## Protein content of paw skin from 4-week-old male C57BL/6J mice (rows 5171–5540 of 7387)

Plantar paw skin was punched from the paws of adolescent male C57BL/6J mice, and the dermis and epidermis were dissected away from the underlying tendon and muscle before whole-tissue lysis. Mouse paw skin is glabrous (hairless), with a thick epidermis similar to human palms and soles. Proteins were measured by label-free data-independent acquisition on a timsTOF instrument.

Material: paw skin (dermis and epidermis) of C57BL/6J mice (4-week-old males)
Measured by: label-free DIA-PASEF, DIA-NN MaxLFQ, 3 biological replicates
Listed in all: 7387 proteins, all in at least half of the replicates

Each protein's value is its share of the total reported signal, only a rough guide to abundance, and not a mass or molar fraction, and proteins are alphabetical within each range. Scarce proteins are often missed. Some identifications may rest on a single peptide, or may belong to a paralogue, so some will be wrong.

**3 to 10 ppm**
Aamdc (Mth938 domain-containing protein)
Abca6/Abca9 (ATP-binding cassette sub-family A member 6)
Abcc4 (ATP-binding cassette sub-family C member 4)
Abhd17c (Alpha/beta hydrolase domain-containing protein 17C)
Abt1 (Activator of basal transcription 1)
Adarb1 (Double-stranded RNA-specific editase 1)
Adgrl2 (Adhesion G protein-coupled receptor L2)
Afap1l2 (Actin filament-associated protein 1-like 2)
Ahr
Aida (Axin interactor, dorsalization-associated protein)
Aifm2 (Ferroptosis suppressor protein 1)
Ak6 (Adenylate kinase isoenzyme 6)
Akr1c6 (Estradiol 17 beta-dehydrogenase 5)
Aktip (AKT-interacting protein)
Aldh1a7 (Aldehyde dehydrogenase, cytosolic 1)
Alg3 (Dol-P-Man:Man(5)GlcNAc(2)-PP-Dol alpha-1,3-mannosyltransferase)
Anapc7 (Anaphase-promoting complex subunit 7)
Angptl7 (Angiopoietin-related protein 7)
Ankh (Mineralization regulator ANKH)
Ankrd44 (Serine/threonine-protein phosphatase 6 regulatory ankyrin repeat subunit B)
Arfrp1 (ADP-ribosylation factor-related protein 1)
Arhgap12 (Rho GTPase-activating protein 12)
Arhgap18 (Rho GTPase-activating protein 18)
Arhgap35 (Rho GTPase-activating protein 35)
Arhgap45 (Rho GTPase-activating protein 45)
Arhgef10 (Rho guanine nucleotide exchange factor 10)
Arid2 (AT-rich interactive domain-containing protein 2)
Arl2bp (ADP-ribosylation factor-like protein 2-binding protein)
Arl6ip6 (ADP-ribosylation factor-like protein 6-interacting protein 6)
Armcx3 (Armadillo repeat-containing X-linked protein 3)
Arrdc1 (Arrestin domain-containing protein 1)
Art3 (Ecto-ADP-ribosyltransferase 3)
Art4 (Ecto-ADP-ribosyltransferase 4)
Atp11b (Phospholipid-transporting ATPase IF)
Atpaf2 (ATP synthase mitochondrial F1 complex assembly factor 2)
B3glct (Beta-1,3-glucosyltransferase)
Baz1a (Bromodomain adjacent to zinc finger domain protein 1A)
Bcl9l (B-cell CLL/lymphoma 9-like protein)
Bloc1s4 (Biogenesis of lysosome-related organelles complex 1 subunit 4)
Bmp1/Tll1/Tll2 (Bone morphogenetic protein 1)
Bod1l (Biorientation of chromosomes in cell division protein 1-like 1)
Brat1 (Integrator complex assembly factor BRAT1)
Btbd11
Btd (Biotinidase)
Cacna2d1 (Voltage-dependent calcium channel subunit alpha-2/delta-1)
Calhm4 (Calcium homeostasis modulator protein 4)
Camkk2 (Calcium/calmodulin-dependent protein kinase kinase 2)
Card19 (Caspase recruitment domain-containing protein 19)
Ccdc127 (Coiled-coil domain-containing protein 127)
Ccpg1 (Cell cycle progression protein 1)
Cd14 (Monocyte differentiation antigen CD14)
Cdc37l1 (Hsp90 co-chaperone Cdc37-like 1)
Cdk7 (Cyclin-dependent kinase 7)
Cdkal1 (Threonylcarbamoyladenosine tRNA methylthiotransferase)
Ceacam1 (Cell adhesion molecule CEACAM1)
Cep43 (Centrosomal protein 43)
Cercam (Inactive glycosyltransferase 25 family member 3)
Cers2 (Ceramide synthase 2)
Cfap36 (Cilia- and flagella-associated protein 36)
Champ1 (Chromosome alignment-maintaining phosphoprotein 1)
Chd8 (Chromodomain-helicase-DNA-binding protein 8)
Chpt1 (Cholinephosphotransferase 1)
Churc1 (Protein Churchill)
Cldn3 (Claudin-3)
Clk3 (Dual specificity protein kinase CLK3)
Cln8 (Protein CLN8)
Cmss1 (Protein CMSS1)
Cnnm3 (Metal transporter CNNM3)
Commd9 (COMM domain-containing protein 9)
Comp (Cartilage oligomeric matrix protein)
Coq7 (NADPH-dependent 3-demethoxyubiquinone 3-hydroxylase, mitochondrial)
Cpeb4 (Cytoplasmic polyadenylation element-binding protein 4)
Crlf3 (Cytokine receptor-like factor 3)
Csnk1g2/Csnk1g3 (Casein kinase I isoform gamma-2)
Ctdnep1 (CTD nuclear envelope phosphatase 1)
Ctdsp1 (Carboxy-terminal domain RNA polymerase II polypeptide A small phosphatase 1)
Cyth2 (Cytohesin-2)
Cyth4 (Cytohesin-4)
Dcaf5 (DDB1- and CUL4-associated factor 5)
Ddx49 (Probable ATP-dependent RNA helicase DDX49)
Ddx51 (ATP-dependent RNA helicase DDX51)
Ddx52 (Probable ATP-dependent RNA helicase DDX52)
Ddx54 (ATP-dependent RNA helicase DDX54)
Desi1 (Desumoylating isopeptidase 1)
Dgcr8 (Microprocessor complex subunit DGCR8)
Dgkz (Diacylglycerol kinase zeta)
Dhrs3 (Short-chain dehydrogenase/reductase 3)
Dhx32 (Putative pre-mRNA-splicing factor ATP-dependent RNA helicase DHX32)
Dicer1 (Endoribonuclease Dicer)
Dnaaf10 (Dynein axonemal assembly factor 10)
Dnmt3a (DNA (cytosine-5)-methyltransferase 3A)
Dock2 (Dedicator of cytokinesis protein 2)
Dpcd (Protein DPCD)
Dph1 (2-(3-amino-3-carboxypropyl)histidine synthase subunit 1)
Dpysl5 (Dihydropyrimidinase-related protein 5)
Drp2 (Dystrophin-related protein 2)
Dstyk (Dual serine/threonine and tyrosine protein kinase)
Dvl3 (Segment polarity protein dishevelled homolog DVL-3)
Echdc2 (Enoyl-CoA hydratase domain-containing protein 2, mitochondrial)
Edem3 (ER degradation-enhancing alpha-mannosidase-like protein 3)
Eef2kmt (Protein-lysine N-methyltransferase EEF2KMT)
Efs (Embryonal Fyn-associated substrate)
Egln1 (Egl nine homolog 1)
Elp5 (Elongator complex protein 5)
Emc6 (ER membrane protein complex subunit 6)
Eng (Endoglin)
Enpp2 (Autotaxin)
Erlec1 (Endoplasmic reticulum lectin 1)
Evi2b (Protein EVI2B)
Eya3 (Protein phosphatase EYA3)
Fam3a (Protein FAM3A)
Fam3c (Protein FAM3C)
Fbxl20 (F-box/LRR-repeat protein 20)
Fcgr3 (Low affinity immunoglobulin gamma Fc region receptor III)
Fer (Tyrosine-protein kinase Fer)
Fhod1 (FH1/FH2 domain-containing protein 1)
Fnbp1l (Formin-binding protein 1-like)
Fra10ac1 (Protein FRA10AC1 homolog)
Fut11 (GDP-fucose protein O-fucosyltransferase 4)
Fv1 (Friend virus susceptibility protein 1)
Fxyd1 (Phospholemman)
Gde1 (Glycerophosphodiester phosphodiesterase 1)
Gemin2 (Gem-associated protein 2)
Gga2 (ADP-ribosylation factor-binding protein GGA2)
Glce (D-glucuronyl C5-epimerase)
Gm94 (Uncharacterized protein C5orf46 homolog)
Gmeb2 (Glucocorticoid modulatory element-binding protein 2)
Gng12 (Guanine nucleotide-binding protein G(I)/G(S)/G(O) subunit gamma-12)
Gnl3l (Guanine nucleotide-binding protein-like 3-like protein)
Grb7 (Growth factor receptor-bound protein 7)
Gstm4 (Glutathione S-transferase Mu 4)
Gtf2e1 (General transcription factor IIE subunit 1)
Gtf3c2 (General transcription factor 3C polypeptide 2)
Gys1 (Glycogen [starch] synthase, muscle)
Hdhd5 (Haloacid dehalogenase-like hydrolase domain-containing 5)
Heatr5a (HEAT repeat-containing protein 5A)
Hk3 (Hexokinase-3)
Hmg20a (High mobility group protein 20A)
Hsf1 (Heat shock factor protein 1)
Htra1 (Serine protease HTRA1)
Hydin (Hydrocephalus-inducing protein)
Hypk (Huntingtin-interacting protein K)
Ier3ip1 (Immediate early response 3-interacting protein 1)
Ift27 (Intraflagellar transport protein 27 homolog)
Igf2bp2 (Insulin-like growth factor 2 mRNA-binding protein 2)
Inpp5d (Phosphatidylinositol 3,4,5-trisphosphate 5-phosphatase 1)
Ints5 (Integrator complex subunit 5)
Ints8 (Integrator complex subunit 8)
Ipo11 (Importin-11)
Itprip (Inositol 1,4,5-trisphosphate receptor-interacting protein)
Jund (Transcription factor JunD)
Kctd1 (BTB/POZ domain-containing protein KCTD1)
Kdm5a (Lysine-specific demethylase 5A)
Kifc3 (Kinesin-like protein KIFC3)
Klf5 (Krueppel-like factor 5)
Klhdc4 (Kelch domain-containing protein 4)
Kmt2d (Histone-lysine N-methyltransferase 2D)
Kri1 (Protein KRI1 homolog)
Lats1 (Serine/threonine-protein kinase LATS1)
Leo1 (RNA polymerase-associated protein LEO1)
Lgals3bp (Galectin-3-binding protein)
Limk2 (LIM domain kinase 2)
Lpin3 (Phosphatidate phosphatase LPIN3)
Lrch3 (DISP complex protein LRCH3)
Lrrc17 (Leucine-rich repeat-containing protein 17)
Lrrc28 (Leucine-rich repeat-containing protein 28)
Lrrc41 (Leucine-rich repeat-containing protein 41)
Lrrc8a (Volume-regulated anion channel subunit LRRC8A)
Lsr (Lipolysis-stimulated lipoprotein receptor)
Lyz1 (Lysozyme C-1)
Maco1 (Macoilin)
Magi3 (Membrane-associated guanylate kinase, WW and PDZ domain-containing protein 3)
Malt1 (Mucosa-associated lymphoid tissue lymphoma translocation protein 1 homolog)
Map1lc3b (Microtubule-associated protein 1 light chain 3 beta)
Mast4 (Microtubule-associated serine/threonine-protein kinase 4)
Mcm3ap (Germinal-center associated nuclear protein)
Med17 (Mediator of RNA polymerase II transcription subunit 17)
Med23 (Mediator of RNA polymerase II transcription subunit 23)
Mef2d (Myocyte-specific enhancer factor 2D)
Metrnl (Meteorin-like protein)
Mettl14 (N(6)-adenosine-methyltransferase non-catalytic subunit METTL14)
Mettl16 (RNA N(6)-adenosine-methyltransferase METTL16)
Mettl2 (tRNA N(3)-cytidine methyltransferase METTL2)
Mid1ip1 (Mid1-interacting protein 1)
Mier1 (Mesoderm induction early response protein 1)
Mlst8 (Target of rapamycin complex subunit LST8)
Mmrn2 (Multimerin-2)
Mnat1 (CDK-activating kinase assembly factor MAT1)
Morc3 (MORC family CW-type zinc finger protein 3)
Mpo (Myeloperoxidase)
Mrgbp (MRG/MORF4L-binding protein)
Mrpl11 (Large ribosomal subunit protein uL11m)
Mrpl13 (Large ribosomal subunit protein uL13m)
Mrpl17 (Large ribosomal subunit protein bL17m)
Mrpl20 (Large ribosomal subunit protein bL20m)
Mrpl23 (Large ribosomal subunit protein uL23m)
Mrpl48 (Large ribosomal subunit protein mL48)
Mrps2 (Small ribosomal subunit protein uS2m)
Mrps36
Mtg1 (Mitochondrial ribosome-associated GTPase 1)
Mtmr3 (Phosphatidylinositol-3,5-bisphosphate 3-phosphatase MTMR3)
Mtnd3
Myl1 (Myosin light chain 1/3, skeletal muscle isoform)
Myo3b (Myosin-IIIb)
Nadk (NAD kinase)
Nckap1l (Nck-associated protein 1-like)
Nckipsd (NCK-interacting protein with SH3 domain)
Ncor1 (Nuclear receptor corepressor 1)
Ndrg4 (Protein NDRG4)
Ndst1 (Bifunctional heparan sulfate N-deacetylase/N-sulfotransferase 1)
Nectin2 (Nectin-2)
Nek1 (Serine/threonine-protein kinase Nek1)
Neu2 (Sialidase-2)
Nfatc1 (Nuclear factor of activated T-cells, cytoplasmic 1)
Nfatc2 (Nuclear factor of activated T-cells, cytoplasmic 2)
Nfatc2ip (NFATC2-interacting protein)
Nhlrc3 (NHL repeat-containing protein 3)
Nhsl1 (NHS-like protein 1)
Nme7 (Nucleoside diphosphate kinase homolog 7)
Noc3l (Nucleolar complex protein 3 homolog)
Nol10 (Nucleolar protein 10)
Otub2 (Ubiquitin thioesterase OTUB2)
Otud7b (OTU domain-containing protein 7B)
Pan2 (PAN2-PAN3 deadenylation complex catalytic subunit Pan2)
Pan3 (PAN2-PAN3 deadenylation complex subunit Pan3)
Pank4 (4'-phosphopantetheine phosphatase)
Parp14 (Protein mono-ADP-ribosyltransferase PARP14)
Pctp (Phosphatidylcholine transfer protein)
Pdzd11 (PDZ domain-containing protein 11)
Pex11b (Peroxisomal membrane protein 11B)
Phaf1 (Phagosome assembly factor 1)
Phf24 (PHD finger protein 24)
Phip (PH-interacting protein)
Pi4kb (Phosphatidylinositol 4-kinase beta)
Pik3cb (Phosphatidylinositol 4,5-bisphosphate 3-kinase catalytic subunit beta isoform)
Pip4p2 (Type 2 phosphatidylinositol 4,5-bisphosphate 4-phosphatase)
Pitpnc1 (Cytoplasmic phosphatidylinositol transfer protein 1)
Pkn1 (Serine/threonine-protein kinase N1)
Plek2 (Pleckstrin-2)
Plekha6 (Pleckstrin homology domain-containing family A member 6)
Plxnb1 (Plexin-B1)
Pnpla2 (Patatin-like phospholipase domain-containing protein 2)
Poglut2 (Protein O-glucosyltransferase 2)
Polr1f (DNA-directed RNA polymerase I subunit RPA43)
Polr2d (DNA-directed RNA polymerase II subunit RPB4)
Polr2k (DNA-directed RNA polymerases I, II, and III subunit RPABC4)
Polr2l (DNA-directed RNA polymerases I, II, and III subunit RPABC5)
Polr3d (DNA-directed RNA polymerase III subunit RPC4)
Polr3f (DNA-directed RNA polymerase III subunit RPC6)
Ppip5k1/Ppip5k2 (Inositol hexakisphosphate and diphosphoinositol-pentakisphosphate kinase 1)
Ppm1l (Protein phosphatase 1L)
Ppp1r10 (Serine/threonine-protein phosphatase 1 regulatory subunit 10)
Ppp2r5b (Serine/threonine-protein phosphatase 2A 56 kDa regulatory subunit beta isoform)
Pptc7 (Protein phosphatase PTC7 homolog)
Prim2 (DNA primase large subunit)
Prkcb (Protein kinase C beta type)
Prkx (cAMP-dependent protein kinase catalytic subunit PRKX)
Proc (Vitamin K-dependent protein C)
Pros1 (Vitamin K-dependent protein S)
Prss27 (Serine protease 27)
Pstk (L-seryl-tRNA(Sec) kinase)
Ptpre (Receptor-type tyrosine-protein phosphatase epsilon)
Ptprg (Receptor-type tyrosine-protein phosphatase gamma)
Pwp1 (Periodic tryptophan protein 1 homolog)
Pyroxd1 (Pyridine nucleotide-disulfide oxidoreductase domain-containing protein 1)
Qpct (Glutaminyl-peptide cyclotransferase)
Qpctl (Glutaminyl-peptide cyclotransferase-like protein)
Rab43 (Ras-related protein Rab-43)
Rabep1 (Rab GTPase-binding effector protein 1)
Rabgap1l (Rab GTPase-activating protein 1-like)
Raf1 (RAF proto-oncogene serine/threonine-protein kinase)
Ramac (RNA guanine-N7 methyltransferase activating subunit)
Rarg (Retinoic acid receptor gamma)
Rb1cc1 (RB1-inducible coiled-coil protein 1)
Rbbp6 (E3 ubiquitin-protein ligase RBBP6)
Rbck1 (RanBP-type and C3HC4-type zinc finger-containing protein 1)
Rbmx2 (RNA-binding motif protein, X-linked 2)
Rbpj (Recombining binding protein suppressor of hairless)
Retreg1 (Reticulophagy regulator 1)
Rexo4 (RNA exonuclease 4)
Rfc1 (Replication factor C subunit 1)
Rfx1 (MHC class II regulatory factor RFX1)
Rgs20 (Regulator of G-protein signaling 20)
Rictor (Rapamycin-insensitive companion of mTOR)
Rmc1 (Regulator of MON1-CCZ1 complex)
Rnaseh2c (Ribonuclease H2 subunit C)
Rnf123 (E3 ubiquitin-protein ligase RNF123)
Rngtt (mRNA-capping enzyme)
Rora (Nuclear receptor ROR-alpha)
Rps19bp1 (Active regulator of SIRT1)
Rptor (Regulatory-associated protein of mTOR)
Rtf2 (Replication termination factor 2)
Sbf2 (Myotubularin-related protein 13)
Scaf4/Scaf8 (SR-related and CTD-associated factor 4)
Scly (Selenocysteine lyase)
Sdhc (Succinate dehydrogenase cytochrome b560 subunit, mitochondrial)
Secisbp2l (Selenocysteine insertion sequence-binding protein 2-like)
Setdb1 (Histone-lysine N-methyltransferase SETDB1)
Sfrp4 (Secreted frizzled-related sequence protein 4)
Sh3bgrl2 (SH3 domain-binding glutamic acid-rich-like protein 2)
Sh3gl2 (Endophilin-A1)
Shb (SH2 domain-containing adapter protein B)
Slc11a2 (Natural resistance-associated macrophage protein 2)
Slc1a4 (Neutral amino acid transporter A)
Slc22a4 (Solute carrier family 22 member 4)
Slc25a51 (Mitochondrial nicotinamide adenine dinucleotide transporter SLC25A51)
Slc28a3 (Solute carrier family 28 member 3)
Slc30a1 (Proton-coupled zinc antiporter SLC30A1)
Slc33a1 (Acetyl-coenzyme A transporter 1)
Slc6a9 (Sodium- and chloride-dependent glycine transporter 1)
Slco2a1 (Solute carrier organic anion transporter family member 2A1)
Slu7 (Pre-mRNA-splicing factor SLU7)
Smad5 (Mothers against decapentaplegic homolog 5)
Smg6 (Telomerase-binding protein EST1A)
Smug1 (Single-strand selective monofunctional uracil DNA glycosylase)
Spen (Msx2-interacting protein)
Spin1 (Spindlin-1)
Spint2 (Kunitz-type protease inhibitor 2)
Srcin1 (SRC kinase signaling inhibitor 1)
Srek1 (Splicing regulatory glutamine/lysine-rich protein 1)
Srp19 (Signal recognition particle 19 kDa protein)
Stk10 (Serine/threonine-protein kinase 10)
Stk19
Strbp (Spermatid perinuclear RNA-binding protein)
Suz12 (Polycomb protein Suz12)
Syf2 (Pre-mRNA-splicing factor SYF2)
Synpo2 (Synaptopodin-2)
Tab1 (TGF-beta-activated kinase 1 and MAP3K7-binding protein 1)
Taok2 (Serine/threonine-protein kinase TAO2)
Tapbp (Tapasin)
Tapbpl (Tapasin-related protein)
Tbp (TATA-box-binding protein)
Tead3 (Transcriptional enhancer factor TEF-5)
Tgfbr2 (TGF-beta receptor type-2)
Tgfbrap1 (Transforming growth factor-beta receptor-associated protein 1)
Timm29 (Mitochondrial import inner membrane translocase subunit Tim29)
Tmbim6 (Bax inhibitor 1)
Tmem126b (Complex I assembly factor TMEM126B, mitochondrial)
Tmem259 (Membralin)
Tmem50b (Transmembrane protein 50B)
Tmem63b (Mechanosensitive cation channel TMEM63B)
Tor1a (Torsin-1A)
Traf7 (E3 ubiquitin-protein ligase TRAF7)
Trappc10 (Trafficking protein particle complex subunit 10)
Trappc2 (Trafficking protein particle complex subunit 2)
Trio (Triple functional domain protein)
Trip4 (Activating signal cointegrator 1)
Trpc4 (Short transient receptor potential channel 4)
Tsc22d4 (TSC22 domain family protein 4)
Tsga10 (Testis-specific gene 10 protein)
Tspan6 (Tetraspanin-6)
Tvp23b (Golgi apparatus membrane protein TVP23 homolog B)
Txnip (Thioredoxin-interacting protein)
Ung (Uracil-DNA glycosylase)
Uqcc2 (Ubiquinol-cytochrome c reductase complex assembly factor 2)
Urb1 (Nucleolar pre-ribosomal-associated protein 1)
Usf2 (Upstream stimulatory factor 2)
Uxt (Protein UXT)
Vill (Villin-like protein)
Virma (Protein virilizer homolog)
Vps8 (Vacuolar protein sorting-associated protein 8 homolog)
Wac (WW domain-containing adapter protein with coiled-coil)
Washc1 (WASH complex subunit 1)
Wdr45b (WD repeat domain phosphoinositide-interacting protein 3)
Wdr62 (WD repeat-containing protein 62)
Xpo6 (Exportin-6)
Xrcc4 (DNA repair protein XRCC4)
Zc3h4 (Zinc finger CCCH domain-containing protein 4)
Zeb2 (Zinc finger E-box-binding homeobox 2)
Zfp30 (Zinc finger protein 30)